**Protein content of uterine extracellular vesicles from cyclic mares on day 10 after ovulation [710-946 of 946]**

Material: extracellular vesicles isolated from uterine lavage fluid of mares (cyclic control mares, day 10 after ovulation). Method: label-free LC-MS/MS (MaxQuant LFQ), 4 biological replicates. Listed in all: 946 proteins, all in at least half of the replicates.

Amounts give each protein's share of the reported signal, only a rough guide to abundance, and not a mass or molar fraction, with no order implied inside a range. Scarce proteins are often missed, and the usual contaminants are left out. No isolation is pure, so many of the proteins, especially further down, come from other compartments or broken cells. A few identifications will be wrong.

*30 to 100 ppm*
EEF1G, Elongation factor 1-gamma
NP_001075338.1, myeloid cathelicidin 2 precursor
NP_001075395.1, corticosteroid 11-beta-dehydrogenase isozyme 2
NP_001099004.2, beta-1,3-galactosyl-O-glycosyl-glycoprotein beta-1,6-N-acetylglucosaminyltransferase
NP_001157345.1, endoplasmin precursor
NP_001189490.1, transmembrane emp24 domain-containing protein 7 precursor
NP_001295533.1, insulin-like growth factor-binding protein 6 precursor
NP_001296263.1, ras-related protein Rab-8B
RBP4, Retinol-binding protein 4
S100G, Protein S100-G
TES, Testin
XP_001488579.1, coatomer subunit gamma-1
XP_001489189.1, N-acetyl-D-glucosamine kinase isoform X3
XP_001491926.1, 60S ribosomal protein L13a
XP_001492114.4, galactokinase
XP_001494140.2, 26S proteasome regulatory subunit 4
XP_001495250.1, proteasome subunit alpha type-2
XP_001496522.2, 26S proteasome non-ATPase regulatory subunit 9
XP_001496542.3, adipolin isoform X2
XP_001498078.3, flavin reductase (NADPH)
XP_001498807.1, solute carrier family 2, facilitated glucose transporter member 3 isoform X3
XP_001499799.1, ras-related protein Rab-25
XP_001500663.2, Golgi phosphoprotein 3
XP_001501524.3, 40S ribosomal protein S3a
XP_001501618.2, proteasome subunit beta type-3
XP_001502426.1, apolipoprotein C-II
XP_001503230.2, glutamate--cysteine ligase catalytic subunit isoform X1
XP_001503444.1, coatomer subunit epsilon isoform X1
XP_001503467.1, 60S ribosomal protein L24
XP_001503674.2, protein OSCP1 isoform X1
XP_001504173.4, vitronectin
XP_001504313.2, glyoxalase domain-containing protein 4
XP_001504993.1, proteasome subunit alpha type-1
XP_001914812.1, cAMP-dependent protein kinase catalytic subunit alpha isoform X3
XP_001916959.2, proprotein convertase subtilisin/kexin type 5 isoform X3
XP_001917220.2, vesicle-fusing ATPase
XP_001917538.1, exportin-1 isoform X1
XP_001917745.2, src substrate cortactin isoform X4
XP_001917850.3, lysophosphatidic acid receptor 3
XP_003362918.1, serine protease inhibitor Kazal-type 7
XP_003363477.1, alpha-centractin isoform X1
XP_003364804.2, drebrin-like protein isoform X2
XP_003365184.2, retinal rod rhodopsin-sensitive cGMP 3,5-cyclic phosphodiesterase subunit delta isoform X1
XP_005597461.1, junction plakoglobin
XP_005600007.1, UTP--glucose-1-phosphate uridylyltransferase isoform X3
XP_005601904.1, AP-2 complex subunit mu isoform X2
XP_005603689.1, histone H2A type 1-H
XP_005603752.1, spliceosome RNA helicase DDX39B
XP_005604045.1, glutathione S-transferase A4-like
XP_005604475.1, ectonucleoside triphosphate diphosphohydrolase 6 isoform X1
XP_005604652.1, endothelial protein C receptor
XP_005605586.2, heat shock-related 70 kDa protein 2
XP_005606177.1, claudin-8
XP_005608933.1, fibroblast growth factor-binding protein 1
XP_005609351.1, septin-7 isoform X4
XP_005610410.1, S-adenosylhomocysteine hydrolase-like protein 1 isoform X4
XP_005610895.2, peptidyl-prolyl cis-trans isomerase FKBP4
XP_005611129.2, 5-AMP-activated protein kinase subunit gamma-1 isoform X1
XP_014584515.1, synaptotagmin-like protein 4 isoform X3
XP_014584752.2, zinc finger protein 185 isoform X3
XP_014584940.1, 26S proteasome regulatory subunit 6A
XP_014585105.1, galactosylgalactosylxylosylprotein 3-beta-glucuronosyltransferase 3 isoform X2
XP_014586245.2, calpastatin isoform X18
XP_014586571.2, WD repeat-containing protein 54 isoform X3
XP_014588513.2, vinculin isoform X4
XP_014589131.1, cathepsin G
XP_014589302.2, collagen alpha-1(XII) chain isoform X2
XP_014589788.1, casein kinase II subunit beta isoform X2
XP_014589838.1, protein CutA isoform X1
XP_014593950.1, liver carboxylesterase
XP_014594572.1, metalloreductase STEAP4 isoform X2
XP_014595703.1, monocarboxylate transporter 1 isoform X2
XP_023473063.1, unconventional myosin-Va isoform X11
XP_023473133.1, polypeptide N-acetylgalactosaminyltransferase 10 isoform X1
XP_023473563.1, sorting nexin-2
XP_023473629.1, receptor expression-enhancing protein 5
XP_023473924.1, ras GTPase-activating-like protein IQGAP2 isoform X2
XP_023474133.1, dual oxidase 1
XP_023474502.1, fibulin-7 isoform X2
XP_023474801.1, N-acetyllactosaminide beta-1,3-N-acetylglucosaminyltransferase 2
XP_023474896.1, tetratricopeptide repeat protein 7A isoform X1
XP_023475125.1, dihydropyrimidinase-related protein 5
XP_023475382.1, 40S ribosomal protein S7
XP_023476570.1, glycerol-3-phosphate dehydrogenase 1-like protein
XP_023477366.1, plastin-2
XP_023477468.1, BTB/POZ domain-containing protein KCTD12
XP_023479108.1, guanine nucleotide-binding protein subunit beta-4
XP_023479522.1, SID1 transmembrane family member 1 isoform X7
XP_023479762.1, ADP-ribosylation factor-like protein 13B isoform X3
XP_023480086.1, ras-related protein Rab-23
XP_023480718.1, kinesin light chain 4
XP_023481141.1, adenosine kinase isoform X2
XP_023482161.1, adenosylhomocysteinase isoform X2
XP_023482468.1, exportin-2
XP_023482963.1, osteoclast-stimulating factor 1
XP_023483128.1, multiple PDZ domain protein isoform X4
XP_023483212.1, vesicle-associated membrane protein 3 isoform X2
XP_023484751.1, neutrophil gelatinase-associated lipocalin isoform X2
XP_023485888.1, protein dopey-2 isoform X2
XP_023486488.1, glutathione reductase, mitochondrial isoform X2
XP_023487226.1, ras-related protein Rab-21
XP_023487719.1, USP6 N-terminal-like protein isoform X3
XP_023488966.1, ras-related protein Rap-2c isoform X1
XP_023490232.1, hypoxanthine-guanine phosphoribosyltransferase
XP_023491364.1, putative inactive group IIC secretory phospholipase A2 isoform X1
XP_023492521.1, caspase-6 isoform X2
XP_023492902.1, cytoplasmic dynein 1 light intermediate chain 2
XP_023493311.1, charged multivesicular body protein 1a
XP_023494238.1, G protein-coupled receptor kinase 5 isoform X5
XP_023495494.1, xaa-Pro aminopeptidase 1 isoform X2
XP_023495519.1, solute carrier family 23 member 1 isoform X1
XP_023495888.1, dnaJ homolog subfamily B member 6 isoform X2
XP_023496230.1, specifically androgen-regulated gene protein isoform X2
XP_023496500.1, tyrosine-protein phosphatase non-receptor type 14 isoform X1
XP_023497066.1, thioredoxin-interacting protein
XP_023498047.1, bifunctional purine biosynthesis protein PURH
XP_023498063.1, insulin-like growth factor-binding protein 2
XP_023498837.1, lysosomal acid lipase/cholesteryl ester hydrolase isoform X2
XP_023499174.1, twinfilin-1
XP_023499927.1, platelet-activating factor acetylhydrolase IB subunit beta isoform X1
XP_023500060.1, neutrophil elastase
XP_023500206.1, endophilin-A2 isoform X2
XP_023500353.1, protein crumbs homolog 3
XP_023500356.1, complement C3-like
XP_023500485.1, cytoplasmic dynein 2 heavy chain 1 isoform X4
XP_023500979.1, PDZ domain-containing protein GIPC1
XP_023501007.1, uncharacterized protein MISP3 isoform X1
XP_023501438.1, acetylgalactosaminyl-O-glycosyl-glycoprotein beta-1,3-N-acetylglucosaminyltransferase isoform X2
XP_023501680.1, protocadherin-16
XP_023503338.1, laminin subunit alpha-3 isoform X3
XP_023503724.1, ovalbumin
XP_023504724.1, tetraspanin-14
XP_023505096.1, 60S ribosomal protein L8
XP_023505302.1, serine protease hepsin isoform X1
XP_023505684.1, vasodilator-stimulated phosphoprotein isoform X2
XP_023505948.1, AP-2 complex subunit alpha-1 isoform X2
XP_023506852.1, band 4.1-like protein 2 isoform X12
XP_023507685.1, synaptogyrin-2
XP_023508264.1, vacuolar protein-sorting-associated protein 25
XP_023508460.1, proteasome subunit alpha type-4 isoform X1
XP_023509404.1, serine hydroxymethyltransferase, cytosolic
XP_023509907.1, transmembrane protein 132A isoform X2
XP_023510067.1, 1-phosphatidylinositol 4,5-bisphosphate phosphodiesterase beta-3
XP_023510248.1, barrier-to-autointegration factor isoform X2
XP_023510814.1, extracellular serine/threonine protein kinase FAM20C

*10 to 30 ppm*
CAPZA2, F-actin-capping protein subunit alpha-2
NP_001165216.2, copine-1
NP_001296147.1, cytosol aminopeptidase
NP_001296251.1, ADP-ribosylation factor-like protein 1
NP_001296274.1, calcineurin subunit B type 1
SERPINB1, Leukocyte elastase inhibitor
XP_001489881.1
XP_001490073.1, aspartate--tRNA ligase, cytoplasmic
XP_001490469.1, collagen alpha-5(IV) chain isoform X5
XP_001490913.3, serine/threonine-protein kinase 26
XP_001491095.1, sorting nexin-33
XP_001491246.1, pyridoxal kinase isoform X1
XP_001491960.2, tubulin alpha-4A chain
XP_001492512.3, synaptosomal-associated protein 29
XP_001492725.1, bifunctional epoxide hydrolase 2
XP_001493513.2, cation-dependent mannose-6-phosphate receptor
XP_001493585.3, thimet oligopeptidase isoform X2
XP_001494448.1, protein S100-A12
XP_001495368.1, ras-related protein Rab-5A
XP_001495376.1, glutathione S-transferase Mu 1
XP_001496034.1, WD repeat-containing protein 11
XP_001497917.1, annexin A13 isoform X1
XP_001498069.1, 26S proteasome non-ATPase regulatory subunit 1 isoform X2
XP_001499701.1, bis(5-nucleosyl)-tetraphosphatase
XP_001500364.1, NAD(P)H-hydrate epimerase
XP_001500744.1, annexin A8
XP_001500843.1, ras-related C3 botulinum toxin substrate 2 isoform X2
XP_001501707.3, 26S proteasome non-ATPase regulatory subunit 5
XP_001501814.2, dihydropyrimidinase-related protein 3 isoform X2
XP_001503321.1, arginine--tRNA ligase, cytoplasmic
XP_001504992.1, coatomer subunit beta
XP_003362780.1, 40S ribosomal protein S15a
XP_003363441.1, 40S ribosomal protein S24 isoform X5
XP_003363795.1, F-actin-uncapping protein LRRC16A isoform X6
XP_005597664.1, galectin-9 isoform X6
XP_005599843.1, interleukin-1 receptor-like 2 isoform X3
XP_005601955.2, melanotransferrin
XP_005605356.1, presenilin-1 isoform X2
XP_005607719.2, bone morphogenetic protein 1 isoform X2
XP_005608104.1, receptor-type tyrosine-protein phosphatase C isoform X6
XP_005608269.1, syntaxin-11 isoform X2
XP_005609313.1, hyccin isoform X4
XP_005610149.1, 40S ribosomal protein S27 isoform X1
XP_005612109.3, phosphatidylinositol 3,4,5-trisphosphate 5-phosphatase 2 isoform X2
XP_005612427.1, crk-like protein
XP_005614750.2, taperin
XP_005614793.2, sorting nexin-18
XP_005615043.3, beta-hexosaminidase subunit beta isoform X1
XP_005615141.3, extracellular superoxide dismutase
XP_014583537.1, meckelin isoform X3
XP_014585290.1, aminoacyl tRNA synthase complex-interacting multifunctional protein 2 isoform X5
XP_014588234.2, protein kinase C iota type
XP_014588378.1, OX-2 membrane glycoprotein isoform X3
XP_014589509.2, serine/threonine-protein kinase ULK3 isoform X4
XP_014596359.1, anoctamin-6 isoform X3
XP_023472304.1, unconventional myosin-Ie isoform X2
XP_023473009.1, serine/threonine-protein kinase 10 isoform X1
XP_023473155.1, annexin A6 isoform X1
XP_023473380.1, catenin alpha-1
XP_023473526.1, isochorismatase domain-containing protein 1 isoform X2
XP_023475297.1, rho-associated protein kinase 2 isoform X6
XP_023476500.1, serine/threonine-protein kinase OSR1 isoform X2
XP_023480394.1, N(G),N(G)-dimethylarginine dimethylaminohydrolase 2
XP_023481132.1, tropomyosin alpha-4 chain isoform X4
XP_023481603.1, dynein heavy chain 5, axonemal isoform X2
XP_023484038.1, tetratricopeptide repeat protein 7B isoform X6
XP_023485118.1, sulfhydryl oxidase 2 isoform X3
XP_023485493.1, sialic acid synthase
XP_023486516.1, acid ceramidase isoform X2
XP_023487250.1, nucleosome assembly protein 1-like 1 isoform X2
XP_023488479.1, axin interactor, dorsalization-associated protein isoform X1
XP_023493039.1, AP-1 complex subunit gamma-1 isoform X2
XP_023493480.1, PDZ and LIM domain protein 5 isoform X7
XP_023495297.1, programmed cell death protein 4 isoform X2
XP_023495419.1, V-type proton ATPase subunit F
XP_023495545.1, V-type proton ATPase 116 kDa subunit a isoform X2
XP_023499779.1, tetraspanin-8 isoform X1
XP_023501476.1, glycerophosphodiester phosphodiesterase domain-containing protein 5 isoform X6
XP_023503819.1, ras-related protein Rab-36, partial
XP_023504693.1, protein FAM91A1 isoform X2
XP_023505064.1, protein phosphatase 1 regulatory subunit 16A
XP_023505467.1, serine/threonine-protein kinase PAK 4 isoform X1
XP_023506111.1, myeloid-associated differentiation marker
XP_023507513.1, L-xylulose reductase isoform X2
XP_023508363.1, growth factor receptor-bound protein 7
XP_023508421.1, puromycin-sensitive aminopeptidase isoform X1
XP_023510032.1, reticulon-3 isoform X2
XP_023511003.1, ER lumen protein-retaining receptor 2 isoform X1
XP_023511381.1, casein kinase I isoform X6

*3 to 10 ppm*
NP_001137424.1, serpin B10
XP_023478611.1, importin-4 isoform X6
XP_023498397.1, SH3 domain-binding protein 4